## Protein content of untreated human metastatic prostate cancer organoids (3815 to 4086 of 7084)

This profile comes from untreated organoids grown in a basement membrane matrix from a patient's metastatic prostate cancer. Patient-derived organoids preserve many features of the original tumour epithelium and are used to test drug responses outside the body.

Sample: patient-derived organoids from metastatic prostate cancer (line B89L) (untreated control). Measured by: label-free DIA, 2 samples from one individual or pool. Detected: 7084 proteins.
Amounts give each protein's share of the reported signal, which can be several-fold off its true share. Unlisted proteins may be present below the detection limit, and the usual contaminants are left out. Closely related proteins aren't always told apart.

Symbol	Accession	Name	Amount (ppm)	Seen in
TMEM38B	Q9NVV0	Trimeric intracellular cation channel type B	21	2/2
CHD2	O14647	Chromodomain-helicase-DNA-binding protein 2	21	2/2
PPP4R3A	Q6IN85	Serine/threonine-protein phosphatase 4 regulatory subunit 3A	21	2/2
ADISSP	Q9GZN8	Adipose-secreted signaling protein	21	2/2
VEZT	Q9HBM0	Vezatin	21	2/2
DRG2	P55039	Developmentally-regulated GTP-binding protein 2	21	2/2
MLH1	P40692	DNA mismatch repair protein Mlh1	21	2/2
ATAD2	Q6PL18	ATPase family AAA domain-containing protein 2	21	2/2
MAN2C1	Q9NTJ4	Alpha-mannosidase 2C1	21	2/2
GET4	Q7L5D6	Golgi to ER traffic protein 4 homolog	21	2/2
PAFAH2	Q99487	Platelet-activating factor acetylhydrolase 2, cytoplasmic	21	2/2
EFCAB14	O75071	EF-hand calcium-binding domain-containing protein 14	21	2/2
REPS2	Q8NFH8	RalBP1-associated Eps domain-containing protein 2	21	2/2
PIK3CA	P42336	Phosphatidylinositol 4,5-bisphosphate 3-kinase catalytic subunit alpha isoform	21	2/2
NLE1	Q9NVX2	Notchless protein homolog 1	21	2/2
PARP14	Q460N5	Protein mono-ADP-ribosyltransferase PARP14	21	2/2
CARD19	Q96LW7	Caspase recruitment domain-containing protein 19	21	2/2
SLC39A11	Q8N1S5	Zinc transporter ZIP11	21	2/2
MVP	Q14764	Major vault protein	21	2/2
TSNAX	Q99598	Translin-associated protein X	21	2/2
SMPD3	Q9NY59	Sphingomyelin phosphodiesterase 3	21	2/2
TAF4	O00268	Transcription initiation factor TFIID subunit 4	21	2/2
INA	Q16352	Alpha-internexin	21	1/2
ZCRB1	Q8TBF4	Zinc finger CCHC-type and RNA-binding motif-containing protein 1	21	2/2
MTA3	Q9BTC8	Metastasis-associated protein MTA3	21	2/2
TOX4	O94842	TOX high mobility group box family member 4	21	2/2
SPINT1	O43278	Kunitz-type protease inhibitor 1	21	2/2
LARP4	Q71RC2	La-related protein 4	21	2/2
NFIC	P08651	Nuclear factor 1 C-type	21	2/2
TGFB2	P61812	Transforming growth factor beta-2 proprotein	21	2/2
WASHC4	Q2M389	WASH complex subunit 4	21	2/2
PTS	Q03393	6-pyruvoyl tetrahydrobiopterin synthase	21	2/2
CCDC51	Q96ER9	Mitochondrial potassium channel	21	2/2
PPP6R1	Q9UPN7	Serine/threonine-protein phosphatase 6 regulatory subunit 1	21	2/2
GTF3C2	Q8WUA4	General transcription factor 3C polypeptide 2	21	2/2
MYL6B	P14649	Myosin light chain 6B	21	2/2
STK38L	Q9Y2H1	Serine/threonine-protein kinase 38-like	21	2/2
FHOD1	Q9Y613	FH1/FH2 domain-containing protein 1	21	2/2
IRGQ	Q8WZA9	Immunity-related GTPase family Q protein	21	2/2
TMEM30A	Q9NV96	Cell cycle control protein 50A	21	2/2
RDH16	O75452	Retinol dehydrogenase 16	21	2/2
REEP3	Q6NUK4	Receptor expression-enhancing protein 3	21	2/2
CDKN2A	P42771	Cyclin-dependent kinase inhibitor 2A	21	2/2
GSK3A	P49840	Glycogen synthase kinase-3 alpha	21	2/2
RAB6B	Q9NRW1	Ras-related protein Rab-6B	21	2/2
STRIP1	Q5VSL9	Striatin-interacting protein 1	21	2/2
CSTF2T	Q9H0L4	Cleavage stimulation factor subunit 2 tau variant	20	2/2
CAMKK2	Q96RR4	Calcium/calmodulin-dependent protein kinase kinase 2	20	2/2
CNOT11	Q9UKZ1	CCR4-NOT transcription complex subunit 11	20	2/2
ICMT	O60725	Protein-S-isoprenylcysteine O-methyltransferase	20	2/2
SLC2A13	Q96QE2	Proton myo-inositol cotransporter	20	2/2
FOXRED1	Q96CU9	FAD-dependent oxidoreductase domain-containing protein 1	20	2/2
TMUB1	Q9BVT8	Transmembrane and ubiquitin-like domain-containing protein 1	20	2/2
MAFF	Q9ULX9	Transcription factor MafF	20	2/2
VPS13D	Q5THJ4	Intermembrane lipid transfer protein VPS13D	20	2/2
NDUFAF7	Q7L592	Protein arginine methyltransferase NDUFAF7, mitochondrial	20	2/2
CROT	Q9UKG9	Peroxisomal carnitine O-octanoyltransferase	20	2/2
B4GAT1	O43505	Beta-1,4-glucuronyltransferase 1	20	2/2
TMTC3	Q6ZXV5	Protein O-mannosyl-transferase TMTC3	20	2/2
RUFY3	Q7L099	Protein RUFY3	20	2/2
PNO1	Q9NRX1	RNA-binding protein PNO1	20	2/2
SHOC2	Q9UQ13	Leucine-rich repeat protein SHOC-2	20	2/2
GCLM	P48507	Glutamate--cysteine ligase regulatory subunit	20	2/2
TBX3	O15119	T-box transcription factor TBX3	20	2/2
GUCY1B1	Q02153	Guanylate cyclase soluble subunit beta-1	20	2/2
ARHGAP12	Q8IWW6	Rho GTPase-activating protein 12	20	2/2
LYRM7	Q5U5X0	Complex III assembly factor LYRM7	20	2/2
SOAT1	P35610	Sterol O-acyltransferase 1	20	2/2
TEAD1	P28347	Transcriptional enhancer factor TEF-1	20	2/2
FNTB	P49356	Protein farnesyltransferase subunit beta	20	2/2
VPS11	Q9H270	Vacuolar protein sorting-associated protein 11 homolog	20	2/2
TOP3B	O95985	DNA topoisomerase 3-beta-1	20	2/2
RBM33	Q96EV2	RNA-binding protein 33	20	2/2
B3GLCT	Q6Y288	Beta-1,3-glucosyltransferase	20	2/2
FAM193A	P78312	Protein FAM193A	20	2/2
AS3MT	Q9HBK9	Arsenite methyltransferase	20	2/2
HPF1	Q9NWY4	Histone PARylation factor 1	20	2/2
RASA1	P20936	Ras GTPase-activating protein 1	20	2/2
HMG20A	Q9NP66	High mobility group protein 20A	20	2/2
AGPAT1	Q99943	1-acyl-sn-glycerol-3-phosphate acyltransferase alpha	20	2/2
TCF20	Q9UGU0	Transcription factor 20	20	2/2
FPGS	Q05932	Folylpolyglutamate synthase, mitochondrial	20	2/2
RMND5A	Q9H871	E3 ubiquitin-protein transferase RMND5A	20	2/2
IREB2	P48200	Iron-responsive element-binding protein 2	20	2/2
UTP14A	Q9BVJ6	U3 small nucleolar RNA-associated protein 14 homolog A	20	2/2
EARS2	Q5JPH6	Nondiscriminating glutamyl-tRNA synthetase EARS2, mitochondrial	20	2/2
DST	Q03001	Dystonin	20	2/2
RABEP1	Q15276	Rab GTPase-binding effector protein 1	20	2/2
MID1	O15344	E3 ubiquitin-protein ligase Midline-1	20	2/2
SHROOM3	Q8TF72	Protein Shroom3	20	2/2
ST14	Q9Y5Y6	Suppressor of tumorigenicity 14 protein	20	2/2
ANO10	Q9NW15	Anoctamin-10	20	2/2
IFIT1	P09914	Antiviral innate immune response effector IFIT1	20	2/2
NHLRC3	Q5JS37	NHL repeat-containing protein 3	20	2/2
KDM2A	Q9Y2K7	Lysine-specific demethylase 2A	20	2/2
EED	O75530	Polycomb protein EED	20	2/2
RIPK2	O43353	Receptor-interacting serine/threonine-protein kinase 2	20	2/2
SLC12A4	Q9UP95	Solute carrier family 12 member 4	20	2/2
NSD2	O96028	Histone-lysine N-methyltransferase NSD2	20	2/2
URI1	O94763	Unconventional prefoldin RPB5 interactor 1	20	2/2
KCTD18	Q6PI47	BTB/POZ domain-containing protein KCTD18	20	2/2
ERAP2	Q6P179	Endoplasmic reticulum aminopeptidase 2	20	2/2
TBC1D10A	Q9BXI6	TBC1 domain family member 10A	20	2/2
PHC3	Q8NDX5	Polyhomeotic-like protein 3	20	2/2
DNAJC5	Q9H3Z4	DnaJ homolog subfamily C member 5	20	2/2
PSME3IP1	Q9GZU8	PSME3-interacting protein	20	2/2
CHP1	Q99653	Calcineurin B homologous protein 1	20	2/2
PDLIM3	Q53GG5	PDZ and LIM domain protein 3	20	2/2
RNF2	Q99496	E3 ubiquitin-protein ligase RING2	20	2/2
RNF214	Q8ND24	RING finger protein 214	20	2/2
CIAO1	O76071	Probable cytosolic iron-sulfur protein assembly protein CIAO1	20	2/2
ARIH1	Q9Y4X5	E3 ubiquitin-protein ligase ARIH1	20	2/2
NCK1	P16333	SH2/SH3 adapter protein NCK1	20	2/2
NBEA	Q8NFP9	Neurobeachin	20	2/2
AHCTF1	Q8WYP5	Protein ELYS	20	2/2
ZC3HAV1L	Q96H79	Zinc finger CCCH-type antiviral protein 1-like	20	2/2
PSD4	Q8NDX1	PH and SEC7 domain-containing protein 4	20	2/2
DOLPP1	Q86YN1	Dolichyldiphosphatase 1	20	2/2
SLC4A1AP	Q9BWU0	Kanadaptin	20	2/2
ARMC6	Q6NXE6	Armadillo repeat-containing protein 6	20	2/2
AMDHD2	Q9Y303	N-acetylglucosamine-6-phosphate deacetylase	20	2/2
FASTKD2	Q9NYY8	FAST kinase domain-containing protein 2, mitochondrial	20	2/2
FRMD8	Q9BZ67	FERM domain-containing protein 8	20	2/2
RPRD1A	Q96P16	Regulation of nuclear pre-mRNA domain-containing protein 1A	20	2/2
RHBDD2	Q6NTF9	Rhomboid domain-containing protein 2	20	2/2
RABL3	Q5HYI8	Rab-like protein 3	20	2/2
NUDT4B/NUDT4	A0A024RBG1	Diphosphoinositol polyphosphate phosphohydrolase NUDT4B	20	2/2
CMTR1	Q8N1G2	Cap-specific mRNA (nucleoside-2'-O-)-methyltransferase 1	20	2/2
PRSS23	O95084	Serine protease 23	20	2/2
CYRIB	Q9NUQ9	CYFIP-related Rac1 interactor B	20	2/2
MFSD10	Q14728	Major facilitator superfamily domain-containing protein 10	20	2/2
KIAA1143	Q96AT1	Uncharacterized protein KIAA1143	20	2/2
ALG12	Q9BV10	Dol-P-Man:Man(7)GlcNAc(2)-PP-Dol alpha-1,6-mannosyltransferase	20	2/2
EIF4G3	O43432	Eukaryotic translation initiation factor 4 gamma 3	20	2/2
GNPAT	O15228	Dihydroxyacetone phosphate acyltransferase	20	2/2
RNF40	O75150	E3 ubiquitin-protein ligase BRE1B	20	2/2
PRIM1	P49642	DNA primase small subunit	19	2/2
UBR2	Q8IWV8	E3 ubiquitin-protein ligase UBR2	19	2/2
PIGX	Q8TBF5	GPI alpha-1,4-mannosyltransferase I, stabilizing subunit	19	2/2
MBD2	Q9UBB5	Methyl-CpG-binding domain protein 2	19	2/2
RET	P07949	Proto-oncogene tyrosine-protein kinase receptor Ret	19	2/2
ECHDC2	Q86YB7	Enoyl-CoA hydratase domain-containing protein 2, mitochondrial	19	2/2
SNX8	Q9Y5X2	Sorting nexin-8	19	2/2
EHD4	Q9H223	EH domain-containing protein 4	19	2/2
C1orf52	Q8N6N3	UPF0690 protein C1orf52	19	2/2
FOLR1	P15328	Folate receptor alpha	19	2/2
RNF113A	O15541	E3 ubiquitin-protein ligase RNF113A	19	2/2
NAAA	Q02083	N-acylethanolamine-hydrolyzing acid amidase	19	2/2
RAP2B/RAP2C	P61225	Ras-related protein Rap-2b	19	2/2
PIGO	Q8TEQ8	GPI ethanolamine phosphate transferase 3, catalytic subunit	19	2/2
CLN3	Q13286	Battenin	19	2/2
MLF2	Q15773	Myeloid leukemia factor 2	19	2/2
SMYD2	Q9NRG4	N-lysine methyltransferase SMYD2	19	2/2
CCN1	O00622	CCN family member 1	19	2/2
SPOUT1	Q5T280	28S rRNA (uridine-N(3))-methyltransferase	19	2/2
PRKAA2	P54646	5'-AMP-activated protein kinase catalytic subunit alpha-2	19	2/2
DHRS13	Q6UX07	Dehydrogenase/reductase SDR family member 13	19	2/2
FMO5	P49326	Flavin-containing monooxygenase 5	19	2/2
DDX47	Q9H0S4	Probable ATP-dependent RNA helicase DDX47	19	2/2
TARBP1	Q13395	tRNA (guanosine(18)-2'-O)-methyltransferase TARBP1	19	2/2
CIB1	Q99828	Calcium and integrin-binding protein 1	19	2/2
DDR1	Q08345	Epithelial discoidin domain-containing receptor 1	19	2/2
C1GALT1C1	Q96EU7	C1GALT1-specific chaperone 1	19	2/2
FAM8A1	Q9UBU6	Protein FAM8A1	19	2/2
GTF3C5	Q9Y5Q8	General transcription factor 3C polypeptide 5	19	2/2
NCOA6	Q14686	Nuclear receptor coactivator 6	19	2/2
HSD3B7	Q9H2F3	3 beta-hydroxysteroid dehydrogenase type 7	19	2/2
ATG3	Q9NT62	Ubiquitin-like-conjugating enzyme ATG3	19	2/2
NIP7	Q9Y221	60S ribosome subunit biogenesis protein NIP7 homolog	19	2/2
NCK2	O43639	Cytoplasmic protein NCK2	19	2/2
UTP23	Q9BRU9	rRNA-processing protein UTP23 homolog	19	2/2
TRIP13	Q15645	Pachytene checkpoint protein 2 homolog	19	2/2
UGGT2	Q9NYU1	UDP-glucose:glycoprotein glucosyltransferase 2	19	2/2
WASH3P/WASH2P	C4AMC7	Putative WAS protein family homolog 3	19	2/2
ARHGAP17	Q68EM7	Rho GTPase-activating protein 17	19	2/2
CENPE	Q02224	Centromere-associated protein E	19	2/2
KEAP1	Q14145	Kelch-like ECH-associated protein 1	19	2/2
SYVN1	Q86TM6	E3 ubiquitin-protein ligase synoviolin	19	2/2
ZNF346	Q9UL40	Zinc finger protein 346	19	2/2
RSRC2	Q7L4I2	Arginine/serine-rich coiled-coil protein 2	19	2/2
ZNF512B	Q96KM6	Zinc finger protein 512B	19	2/2
PUS1	Q9Y606	Pseudouridylate synthase 1 homolog	19	2/2
TRMT2A	Q8IZ69	tRNA (uracil-5-)-methyltransferase homolog A	19	2/2
YTHDF3	Q7Z739	YTH domain-containing family protein 3	19	2/2
MTR	Q99707	Methionine synthase	19	2/2
MOV10	Q9HCE1	Helicase MOV-10	19	2/2
PPFIBP1	Q86W92	Liprin-beta-1	19	2/2
GGA2	Q9UJY4	ADP-ribosylation factor-binding protein GGA2	19	2/2
PTCD1	O75127	Pentatricopeptide repeat-containing protein 1, mitochondrial	19	2/2
UBR5	O95071	E3 ubiquitin-protein ligase UBR5	19	2/2
ARHGEF7	Q14155	Rho guanine nucleotide exchange factor 7	19	2/2
ERI1	Q8IV48	3'-5' exoribonuclease 1	19	2/2
DNAJA4	Q8WW22	DnaJ homolog subfamily A member 4	19	2/2
CIAO2A	Q9H5X1	Cytosolic iron-sulfur assembly component 2A	19	2/2
TUBB3	Q13509	Tubulin beta-3 chain	19	2/2
RPS6KB1	P23443	Ribosomal protein S6 kinase beta-1	19	2/2
NOB1	Q9ULX3	RNA-binding protein NOB1	19	2/2
TAP1	Q03518	Antigen peptide transporter 1	19	2/2
XAB2	Q9HCS7	Pre-mRNA-splicing factor SYF1	19	2/2
MCMBP	Q9BTE3	Mini-chromosome maintenance complex-binding protein	19	2/2
TRIP4	Q15650	Activating signal cointegrator 1	19	2/2
WDR81	Q562E7	WD repeat-containing protein 81	19	2/2
TXNDC9	O14530	Thioredoxin domain-containing protein 9	19	2/2
THG1L	Q9NWX6	Probable tRNA(His) guanylyltransferase	19	2/2
PDK2	Q15119	[Pyruvate dehydrogenase (acetyl-transferring)] kinase isozyme 2, mitochondrial	19	2/2
LPCAT1	Q8NF37	Lysophosphatidylcholine acyltransferase 1	19	2/2
RSF1	Q96T23	Remodeling and spacing factor 1	19	2/2
DUS2	Q9NX74	tRNA-dihydrouridine(20) synthase [NAD(P)+]-like	19	2/2
CPT1A	P50416	Carnitine O-palmitoyltransferase 1, liver isoform	19	2/2
BORCS7	Q96B45	BLOC-1-related complex subunit 7	19	2/2
MRPL32	Q9BYC8	Large ribosomal subunit protein bL32m	19	2/2
AASS	Q9UDR5	Alpha-aminoadipic semialdehyde synthase, mitochondrial	19	2/2
RAB31/RAB22A	Q13636	Ras-related protein Rab-31	19	2/2
PI4K2B	Q8TCG2	Phosphatidylinositol 4-kinase type 2-beta	19	2/2
IRF2BP1	Q8IU81	Interferon regulatory factor 2-binding protein 1	19	2/2
SLC37A4	O43826	Glucose-6-phosphate exchanger SLC37A4	19	2/2
PHLDA1	Q8WV24	Pleckstrin homology-like domain family A member 1	19	2/2
YME1L1	Q96TA2	ATP-dependent zinc metalloprotease YME1L1	19	2/2
SUGP2	Q8IX01	SURP and G-patch domain-containing protein 2	19	2/2
MFSD5	Q6N075	Molybdate-anion transporter	19	2/2
ALG10/ALG10B	Q5BKT4	Dol-P-Glc:Glc(2)Man(9)GlcNAc(2)-PP-Dol alpha-1,2-glucosyltransferase	19	2/2
UXT	Q9UBK9	Protein UXT	19	2/2
METAP2	P50579	Methionine aminopeptidase 2	19	2/2
TACC1	O75410	Transforming acidic coiled-coil-containing protein 1	19	2/2
ZDHHC4	Q9NPG8	Palmitoyltransferase ZDHHC4	19	2/2
FBXL8	Q96CD0	F-box/LRR-repeat protein 8	19	2/2
AKAP13	Q12802	A-kinase anchor protein 13	19	2/2
GGT7	Q9UJ14	Glutathione hydrolase 7	19	2/2
TRAPPC12	Q8WVT3	Trafficking protein particle complex subunit 12	19	2/2
AFG2A	Q8NB90	ATPase family gene 2 protein homolog A	19	2/2
TRAPPC9	Q96Q05	Trafficking protein particle complex subunit 9	19	2/2
LRRC41	Q15345	Leucine-rich repeat-containing protein 41	19	2/2
BST2	Q10589	Bone marrow stromal antigen 2	19	2/2
CENPB	P07199	Major centromere autoantigen B	19	2/2
PRKRIP1	Q9H875	PRKR-interacting protein 1	19	2/2
CDC27	P30260	Cell division cycle protein 27 homolog	19	2/2
GLB1L2	Q8IW92	Beta-galactosidase-1-like protein 2	18	2/2
UBE2T	Q9NPD8	Ubiquitin-conjugating enzyme E2 T	18	2/2
FPGT	O14772	Fucose-1-phosphate guanylyltransferase	18	2/2
DTX2	Q86UW9	Probable E3 ubiquitin-protein ligase DTX2	18	2/2
SMAD4	Q13485	Mothers against decapentaplegic homolog 4	18	2/2
MRPS24	Q96EL2	Small ribosomal subunit protein uS3m	18	2/2
RAPH1	Q70E73	Ras-associated and pleckstrin homology domains-containing protein 1	18	2/2
PCF11	O94913	Pre-mRNA cleavage complex 2 protein Pcf11	18	2/2
CNPY4	Q8N129	Protein canopy homolog 4	18	2/2
ATE1	O95260	Arginyl-tRNA--protein transferase 1	18	2/2
MTX3	Q5HYI7	Metaxin-3	18	2/2
TMEM126B	Q8IUX1	Complex I assembly factor TMEM126B, mitochondrial	18	2/2
BSDC1	Q9NW68	BSD domain-containing protein 1	18	2/2
MAPK8/MAPK9	P45983	Mitogen-activated protein kinase 8	18	2/2
SDSL	Q96GA7	Serine dehydratase-like	18	2/2
KIF1B	O60333	Kinesin-like protein KIF1B	18	2/2
WNK1	Q9H4A3	Serine/threonine-protein kinase WNK1	18	2/2
RBPJ	Q06330	Recombining binding protein suppressor of hairless	18	2/2
EMC6	Q9BV81	ER membrane protein complex subunit 6	18	2/2
STX10	O60499	Syntaxin-10	18	2/2
C1GALT1	Q9NS00	Glycoprotein-N-acetylgalactosamine 3-beta-galactosyltransferase 1	18	2/2
OSBPL10	Q9BXB5	Oxysterol-binding protein-related protein 10	18	2/2
RIOX1	Q9H6W3	Ribosomal oxygenase 1	18	2/2
PNPLA8	Q9NP80	Calcium-independent phospholipase A2-gamma	18	2/2
HARS2	P49590	Histidine--tRNA ligase, mitochondrial	18	2/2
C1orf198	Q9H425	Uncharacterized protein C1orf198	18	2/2
BRD2	P25440	Bromodomain-containing protein 2	18	2/2
TP53RK	Q96S44	EKC/KEOPS complex subunit TP53RK	18	2/2
SPAG4	Q9NPE6	Sperm-associated antigen 4 protein	18	2/2
TMEM120A	Q9BXJ8	Transmembrane protein 120A	18	2/2
SLC44A4	Q53GD3	Choline transporter-like protein 4	18	2/2
ELP6	Q0PNE2	Elongator complex protein 6	18	2/2
LLPH	Q9BRT6	Protein LLP homolog	18	2/2
DIPK1A	Q5T7M9	Divergent protein kinase domain 1A	18	2/2
UTP4	Q969X6	U3 small nucleolar RNA-associated protein 4 homolog	18	2/2
CEBPZOS	A8MTT3	Protein CEBPZOS	18	2/2